## ubx2 (UBX domain-containing protein 2), Schizosaccharomyces pombe

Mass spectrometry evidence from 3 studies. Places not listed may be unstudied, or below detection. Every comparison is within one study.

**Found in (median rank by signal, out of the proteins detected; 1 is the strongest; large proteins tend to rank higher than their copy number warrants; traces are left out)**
  cultured cells	#1500 of 2400 (3 studies, 1500 to 2200)

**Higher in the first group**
  thiamine (3 h, slp1 repression) vs no thiamine (3 h) — fission yeast p41-nmt1:slp1 cells grown in EMM — 1.6x (n=4)
  thiamine (6 h, slp1 repression) vs 0 h — fission yeast p41-nmt1:slp1 cells grown in EMM — 1.6x (n=4)